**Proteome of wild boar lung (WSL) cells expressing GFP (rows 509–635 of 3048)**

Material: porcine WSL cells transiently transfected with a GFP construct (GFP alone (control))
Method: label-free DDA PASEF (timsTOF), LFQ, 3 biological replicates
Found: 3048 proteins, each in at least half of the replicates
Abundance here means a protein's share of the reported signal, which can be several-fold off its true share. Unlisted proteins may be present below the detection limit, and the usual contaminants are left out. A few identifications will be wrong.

ENSSSCP00000017521 (ENSSSCG00000016535 caldesmon 1 - VGNC Symbol VGNC:86143): 370 ppm
ENSSSCP00000033190 (ENSSSCG00000032081 NADH:ubiquinone oxidoreductase core subunit S3 - VGNC Symbol VGNC:90651): 370 ppm
ENSSSCP00000069216 (ENSSSCG00000039494 NADH:ubiquinone oxidoreductase subunit C2 - NCBI gene (formerly Entrezgene) 100513030): 370 ppm
ENSSSCP00000008610 (ENSSSCG00000008061 elongin B - VGNC Symbol VGNC:102567): 370 ppm
ENSSSCP00000055114 (ENSSSCG00000034709 of 1 Hsap:eukaryotic translation initiation factor 5 - HGNC:3299): 370 ppm
ENSSSCP00000025827 (ENSSSCG00000026153 acetyl-CoA acetyltransferase 1 - VGNC Symbol VGNC:85004): 370 ppm
ENSSSCP00000006446 (ENSSSCG00000006033 eukaryotic translation initiation factor 3 subunit E - VGNC Symbol VGNC:87617): 370 ppm
ENSSSCP00000014507 (ENSSSCG00000013647 cell division cycle 37 HSP90 cochaperone - VGNC Symbol VGNC:86450): 370 ppm
ENSSSCP00000030822 (ENSSSCG00000008675 leucine zipper and EF-hand containing transmembrane protein 1 - VGNC Symbol VGNC:89687): 370 ppm
ENSSSCP00000014816 (ENSSSCG00000013936 NADH:ubiquinone oxidoreductase subunit A13 - VGNC Symbol VGNC:100311): 370 ppm
ENSSSCP00000069734 (ENSSSCG00000037274 prothymosin alpha - NCBI gene (formerly Entrezgene) 100294684): 370 ppm
ENSSSCP00000011778 (ENSSSCG00000011042 Ras suppressor protein 1 - VGNC Symbol VGNC:98298): 360 ppm
ENSSSCP00000000123 (ENSSSCG00000000119 eukaryotic translation initiation factor 3 subunit L - VGNC Symbol VGNC:87623): 360 ppm
ENSSSCP00000053530 (ENSSSCG00000005317 talin 1 - VGNC Symbol VGNC:94020): 360 ppm
ENSSSCP00000005995 (ENSSSCG00000005596 actin related protein 2/3 complex subunit 5 like - VGNC Symbol VGNC:85540): 360 ppm
ENSSSCP00000019055 (ENSSSCG00000038144 of 1 Hsap:myosin heavy chain 10 - HGNC:7568): 360 ppm
ENSSSCP00000000419 (ENSSSCG00000000394 canopy FGF signaling regulator 2 - NCBI gene (formerly Entrezgene) 100151912): 360 ppm
ENSSSCP00000037584 (ENSSSCG00000046295 prefoldin subunit 5 - HGNC:8869): 360 ppm
ENSSSCP00000012109 (ENSSSCG00000011356 ubiquinol-cytochrome c reductase core protein 1 - VGNC Symbol VGNC:94728): 360 ppm
ENSSSCP00000011016 (ENSSSCG00000010330 peptidylprolyl isomerase F - VGNC Symbol VGNC:98213): 360 ppm
ENSSSCP00000013633 (ENSSSCG00000012823 dyskerin pseudouridine synthase 1 - VGNC Symbol VGNC:87320): 360 ppm
ENSSSCP00000064221 (ENSSSCG00000003867 thioredoxin domain containing 12 - VGNC Symbol VGNC:94604): 360 ppm
ENSSSCP00000040937 (ENSSSCG00000037510 dynein light chain roadblock-type 1 - VGNC Symbol VGNC:95642): 360 ppm
ENSSSCP00000050409 (ENSSSCG00000036712 TPD52 like 2 - VGNC Symbol VGNC:95554): 360 ppm
ENSSSCP00000034386 (ENSSSCG00000039782 stomatin like 2 - VGNC Symbol VGNC:93567): 360 ppm
ENSSSCP00000023758 (ENSSSCG00000028509 RNA binding motif protein 8A - VGNC Symbol VGNC:92162): 360 ppm
ENSSSCP00000016440 (ENSSSCG00000015504 calcyclin binding protein - VGNC Symbol VGNC:86133): 360 ppm
ENSSSCP00000015489 (ENSSSCG00000014559 proteasome 26S subunit non-ATPase 13 - VGNC Symbol VGNC:91921): 360 ppm
ENSSSCP00000018257 (ENSSSCG00000017232 SLC9A3 regulator 1 - VGNC Symbol VGNC:93184): 360 ppm
ENSSSCP00000017178 (ENSSSCG00000016216 tubulin alpha 4a - VGNC Symbol VGNC:95557): 360 ppm
ENSSSCP00000012569 (ENSSSCG00000011798 DnaJ heat shock protein family (Hsp40) member B11 - NCBI gene (formerly Entrezgene) 100152894): 350 ppm
ENSSSCP00000014392 (ENSSSCG00000013545 tubulin beta 4A class IVa - VGNC Symbol VGNC:94579): 350 ppm
ENSSSCP00000016515 (ENSSSCG00000015576 translocated promoter region nuclear basket protein - HGNC:12017): 350 ppm
ENSSSCP00000057826 (ENSSSCG00000038914 SEC61 translocon subunit beta - VGNC Symbol VGNC:92683): 350 ppm
ENSSSCP00000023115 (ENSSSCG00000024692 ribosome binding protein 1 - VGNC Symbol VGNC:95474): 350 ppm
ENSSSCP00000049919 (ENSSSCG00000038968 transmembrane protein 263 - VGNC Symbol VGNC:94165): 350 ppm
ENSSSCP00000048224 (ENSSSCG00000034927 of 2 Hsap:eukaryotic translation initiation factor 3 subunit C - HGNC:3279): 350 ppm
ENSSSCP00000034606 (ENSSSCG00000029059 structure specific recognition protein 1 - VGNC Symbol VGNC:93494): 350 ppm
ENSSSCP00000011378 (ENSSSCG00000010679 eukaryotic translation initiation factor 3 subunit A - VGNC Symbol VGNC:87615): 350 ppm
ENSSSCP00000066215 (ENSSSCG00000035914 proteasome 20S subunit beta 2 - VGNC Symbol VGNC:91905): 350 ppm
ENSSSCP00000057697 (ENSSSCG00000028886 importin 7 - VGNC Symbol VGNC:89180): 350 ppm
ENSSSCP00000002974 (ENSSSCG00000033944 cytochrome b5 type B - VGNC Symbol VGNC:96728): 350 ppm
CFL2 (Cofilin-2): 350 ppm
ENSSSCP00000007351 (ENSSSCG00000040439 transmembrane p24 trafficking protein 5 - VGNC Symbol VGNC:94057): 350 ppm
ENSSSCP00000062156 (ENSSSCG00000015943 golgi reassembly stacking protein 2 - VGNC Symbol VGNC:95851): 350 ppm
ENSSSCP00000058159 (ENSSSCG00000032010 ribonuclease/angiogenin inhibitor 1 - VGNC Symbol VGNC:100852): 350 ppm
ENSSSCP00000020345 (ENSSSCG00000022864 eukaryotic translation initiation factor 6 - VGNC Symbol VGNC:97974): 350 ppm
ENSSSCP00000038686 (ENSSSCG00000029256 aldo-keto reductase family 1 member A1 - VGNC Symbol VGNC:85229): 350 ppm
ENSSSCP00000066731 (ENSSSCG00000014339 catenin alpha 1 - VGNC Symbol VGNC:87063): 340 ppm
ENSSSCP00000002999 (ENSSSCG00000035983 tubulin polymerization promoting protein family member 3 - VGNC Symbol VGNC:94346): 340 ppm
ENSSSCP00000033480 (ENSSSCG00000010081 mitogen-activated protein kinase 1 - VGNC Symbol VGNC:89996): 340 ppm
ENSSSCP00000073291 (ENSSSCG00000003253 myeloid associated differentiation marker - VGNC Symbol VGNC:98508): 340 ppm
ENSSSCP00000031802 (ENSSSCG00000005944 N-myc downstream regulated 1 - VGNC Symbol VGNC:98825): 340 ppm
ENSSSCP00000005831 (ENSSSCG00000005436 RAD23 homolog B nucleotide excision repair protein - VGNC Symbol VGNC:103160): 340 ppm
ENSSSCP00000013872 (ENSSSCG00000013045 OTU deubiquitinase ubiquitin aldehyde binding 1 - VGNC Symbol VGNC:91097): 340 ppm
ENSSSCP00000062956 (ENSSSCG00000030225 transformer 2 beta homolog - VGNC Symbol VGNC:94354): 340 ppm
ENSSSCP00000050334 (ENSSSCG00000026414 descr. not available): 340 ppm
ENSSSCP00000053345 (ENSSSCG00000002445 thyroid hormone receptor interactor 11 - VGNC Symbol VGNC:94437): 340 ppm
ENSSSCP00000068557 (ENSSSCG00000005072 proteasome 20S subunit alpha 3 - VGNC Symbol VGNC:91900): 340 ppm
ENSSSCP00000007303 (ENSSSCG00000006848 solute carrier family 25 member 24 - VGNC Symbol VGNC:93001): 340 ppm
ENSSSCP00000069787 (ENSSSCG00000028202 Ran GTPase activating protein 1 - HGNC:9854): 340 ppm
ENSSSCP00000053038 (ENSSSCG00000008239 capping actin protein gelsolin like - VGNC Symbol VGNC:86169): 340 ppm
ENSSSCP00000026354 (ENSSSCG00000023122 KH RNA binding domain containing signal transduction associated 1 - VGNC Symbol VGNC:89422): 340 ppm
ENSSSCP00000028051 (ENSSSCG00000027407 myosin heavy chain 14 - VGNC Symbol VGNC:90511): 340 ppm
ENSSSCP00000070881 (ENSSSCG00000015963 Obg like ATPase 1 - VGNC Symbol VGNC:96188): 340 ppm
ENSSSCP00000028612 (ENSSSCG00000013638 interleukin enhancer binding factor 3 - VGNC Symbol VGNC:89120): 340 ppm
ENSSSCP00000036543 (ENSSSCG00000013538 KH-type splicing regulatory protein - VGNC Symbol VGNC:89427): 340 ppm
ENSSSCP00000043949 (ENSSSCG00000023792 small nuclear ribonucleoprotein U1 subunit 70 - HGNC:11150): 330 ppm
RPL36A (Large ribosomal subunit protein eL42): 330 ppm
ENSSSCP00000003976 (ENSSSCG00000003672 cyclase associated actin cytoskeleton regulatory protein 1 - VGNC Symbol VGNC:96936): 330 ppm
ENSSSCP00000057323 (ENSSSCG00000010734 ornithine aminotransferase - NCBI gene (formerly Entrezgene) 100156865): 330 ppm
ENSSSCP00000071730 (ENSSSCG00000006824 G protein subunit alpha i3 - VGNC Symbol VGNC:88523): 330 ppm
ENSSSCP00000065991 (ENSSSCG00000038800 poly(U) binding splicing factor 60 - VGNC Symbol VGNC:98841): 330 ppm
CYCS (Cytochrome c): 330 ppm
ENSSSCP00000017666 (ENSSSCG00000016677 glycyl-tRNA synthetase 1 - VGNC Symbol VGNC:88352): 330 ppm
MT-ATP8 (ATP synthase F(0) complex subunit 8): 330 ppm
ENSSSCP00000042215 (ENSSSCG00000032908 proteasome 26S subunit non-ATPase 7 - VGNC Symbol VGNC:91925): 330 ppm
ENSSSCP00000066232 (ENSSSCG00000009967 phosphatidylinositol transfer protein beta - HGNC:9002): 330 ppm
ENSSSCP00000032561 (ENSSSCG00000006156 tumor protein D52 - VGNC Symbol VGNC:98383): 330 ppm
ENSSSCP00000071935 (ENSSSCG00000022190 ubiquitin conjugating enzyme E2 V2 - VGNC Symbol VGNC:98394): 330 ppm
ENSSSCP00000016354 (ENSSSCG00000015424 proteasome 26S subunit ATPase 2 - VGNC Symbol VGNC:91913): 330 ppm
ENSSSCP00000039008 (ENSSSCG00000040317 superoxide dismutase 2 - NCBI gene (formerly Entrezgene) 100154319): 330 ppm
ENSSSCP00000051264 (ENSSSCG00000039235 proteasome 26S subunit ATPase 4 - VGNC Symbol VGNC:91915): 320 ppm
ENSSSCP00000054904 (ENSSSCG00000038493 prefoldin subunit 1 - VGNC Symbol VGNC:91332): 320 ppm
ENSSSCP00000007723 (ENSSSCG00000007253 microtubule associated protein RP/EB family member 1 - VGNC Symbol VGNC:96410): 320 ppm
ENSSSCP00000055297 (ENSSSCG00000001531 small nuclear ribonucleoprotein polypeptide C - VGNC Symbol VGNC:93295): 320 ppm
ENSSSCP00000036706 (ENSSSCG00000032141 deoxyuridine triphosphatase - HGNC:3078): 320 ppm
ENSSSCP00000044103 (ENSSSCG00000033653 of 2 Hsap:U2 small nuclear RNA auxiliary factor 1 - HGNC:12453): 320 ppm
ENSSSCP00000047451 (ENSSSCG00000000364 SAP domain containing ribonucleoprotein - VGNC Symbol VGNC:99729): 320 ppm
ENSSSCP00000070202 (ENSSSCG00000016094 basic leucine zipper and W2 domains 1 - VGNC Symbol VGNC:95885): 320 ppm
ENSSSCP00000011385 (ENSSSCG00000010686 BAG cochaperone 3 - VGNC Symbol VGNC:85745): 320 ppm
ENSSSCP00000045513 (ENSSSCG00000032472 solute carrier family 25 member 11 - VGNC Symbol VGNC:92991): 320 ppm
ENSSSCP00000062571 (ENSSSCG00000011639 SRP receptor subunit beta - VGNC Symbol VGNC:93466): 320 ppm
ENSSSCP00000036957 (ENSSSCG00000035820 thioredoxin domain containing 17 - VGNC Symbol VGNC:94607): 320 ppm
ENSSSCP00000067641 (ENSSSCG00000005786 small nuclear ribonucleoprotein polypeptide A - HGNC:11152): 320 ppm
ENSSSCP00000010435 (ENSSSCG00000009772 of 1 Hsap:transmembrane p24 trafficking protein 2 - HGNC:16996): 320 ppm
ENSSSCP00000014802 (ENSSSCG00000027840 of 1 Hsap:COPI coat complex subunit epsilon - HGNC:2234): 320 ppm
ENSSSCP00000011734 (ENSSSCG00000011000 DnaJ heat shock protein family (Hsp40) member A1 - NCBI gene (formerly Entrezgene) 100512008): 320 ppm
ENSSSCP00000000040 (ENSSSCG00000000038 cytochrome b5 reductase 3 - VGNC Symbol VGNC:103227): 320 ppm
ENSSSCP00000011907 (ENSSSCG00000011158 phosphofructokinase platelet - VGNC Symbol VGNC:96481): 320 ppm
ENSSSCP00000002634 (ENSSSCG00000002433 proteasome 26S subunit ATPase 1 - VGNC Symbol VGNC:91912): 320 ppm
ENSSSCP00000036377 (ENSSSCG00000005038 proteasome 26S subunit ATPase 6 - VGNC Symbol VGNC:91917): 320 ppm
ENSSSCP00000069044 (ENSSSCG00000031913 NADH:ubiquinone oxidoreductase subunit B4 - VGNC Symbol VGNC:90647): 320 ppm
ENSSSCP00000044906 (ENSSSCG00000009821 actin related protein 2/3 complex subunit 3 - VGNC Symbol VGNC:85538): 320 ppm
ENSSSCP00000037414 (ENSSSCG00000003152 RuvB like AAA ATPase 2 - VGNC Symbol VGNC:92522): 320 ppm
ENSSSCP00000051116 (ENSSSCG00000039390 eukaryotic translation initiation factor 3 subunit B - HGNC:3280): 310 ppm
ENSSSCP00000052969 (ENSSSCG00000018041 aldehyde dehydrogenase 3 family member A2 - VGNC Symbol VGNC:85239): 310 ppm
ENSSSCP00000023826 (ENSSSCG00000008452 leucine rich pentatricopeptide repeat containing - VGNC Symbol VGNC:89824): 310 ppm
ENSSSCP00000026583 (ENSSSCG00000021217 FKBP prolyl isomerase 3 - VGNC Symbol VGNC:88146): 310 ppm
ENSSSCP00000071772 (ENSSSCG00000005024 glycogen phosphorylase L - VGNC Symbol VGNC:92019): 310 ppm
ENSSSCP00000004478 (ENSSSCG00000004145 ABRA C-terminal like - VGNC Symbol VGNC:103020): 310 ppm, detected in 2 of 3
ENSSSCP00000005522 (ENSSSCG00000005135 methylthioadenosine phosphorylase - VGNC Symbol VGNC:98142): 310 ppm
ENSSSCP00000042463 (ENSSSCG00000007203 of 2 Hsap:casein kinase 2 alpha 1 - HGNC:2457): 310 ppm
ENSSSCP00000060641 (ENSSSCG00000004454 malic enzyme 1 - VGNC Symbol VGNC:90095): 310 ppm
ENSSSCP00000037912 (ENSSSCG00000011027 kinesin family member 5B - VGNC Symbol VGNC:96393): 310 ppm
ENSSSCP00000054202 (ENSSSCG00000040786 spectrin beta non-erythrocytic 1 - VGNC Symbol VGNC:93436): 310 ppm
ENSSSCP00000067322 (ENSSSCG00000013427 cold inducible RNA binding protein - NCBI gene (formerly Entrezgene) 100522851): 310 ppm
ENSSSCP00000006545 (ENSSSCG00000006135 copine 3 - VGNC Symbol VGNC:86951): 310 ppm
ENSSSCP00000011737 (ENSSSCG00000011003 NADH:ubiquinone oxidoreductase subunit B6 - NCBI gene (formerly Entrezgene) 733605): 310 ppm
ENSSSCP00000025683 (ENSSSCG00000029066 isopentenyl-diphosphate delta isomerase 1 - HGNC:5387): 310 ppm
ENSSSCP00000033611 (ENSSSCG00000011662 COPI coat complex subunit beta 2 - VGNC Symbol VGNC:86896): 310 ppm
ENSSSCP00000039055 (ENSSSCG00000011237 programmed cell death 6 interacting protein - HGNC:8766): 310 ppm
ENSSSCP00000002190 (ENSSSCG00000002004 proteasome activator subunit 2 - NCBI gene (formerly Entrezgene) 397522): 310 ppm
ENSSSCP00000063389 (ENSSSCG00000015443 dihydrolipoamide dehydrogenase - NCBI gene (formerly Entrezgene) 397129): 300 ppm
ENSSSCP00000014147 (ENSSSCG00000013315 eukaryotic translation initiation factor 3 subunit M - VGNC Symbol VGNC:99644): 300 ppm
ENSSSCP00000025145 (ENSSSCG00000026064 descr. not available): 300 ppm, detected in 2 of 3
ENSSSCP00000071085 (ENSSSCG00000028869 cullin associated and neddylation dissociated 1 - VGNC Symbol VGNC:97912): 300 ppm